== 3-Methyldioxyindole ==

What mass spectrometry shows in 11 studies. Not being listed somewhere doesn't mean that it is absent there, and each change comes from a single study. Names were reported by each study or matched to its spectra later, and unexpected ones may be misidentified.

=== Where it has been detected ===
- blood serum (Homo sapiens)	2 studies
- blood plasma (Capra hircus)	1 study
- blood plasma (Homo sapiens)	1 study
- cerebrospinal fluid (Homo sapiens)	1 study
- MDA-MB-453 cells (Homo sapiens)	1 study
- feces (Mus musculus)	1 study
- colon (Mus musculus)	1 study
- lung (Mus musculus)	1 study
- skeletal muscle (tibialis anterior) (Mus musculus)	1 study
- skeletal muscle (upper arm) (Mus musculus)	1 study
- blood serum (Mus musculus)	1 study
- liver (Mus musculus)	1 study
- spleen (Mus musculus)	1 study
- bone marrow-derived macrophages (Mus musculus)	1 study
- bone marrow-derived macrophages (Mus musculus with Escherichia coli)	1 study
- blood plasma (Mus musculus)	1 study
- feces (microbial community with Mus musculus)	1 study

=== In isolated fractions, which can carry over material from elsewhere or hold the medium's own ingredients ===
- BT-549 cells, culture medium (Homo sapiens)	1 study
- culture medium (Homo sapiens)	1 study
- SUM159PT cells, culture medium (Homo sapiens)	1 study

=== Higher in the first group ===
- colon of mice | 9 Gy irradiation vs not irradiated, both after saline infusion | 12x (n=4)
- colon of mice | 11 Gy irradiation vs not irradiated, both after saline infusion | 10x (n=4)
- human MDA-MB-453 breast cancer cells cultured with 13C11-tryptophan | TNFα + IL1β vs vehicle, 24 h, attached | 6.7x (n=3)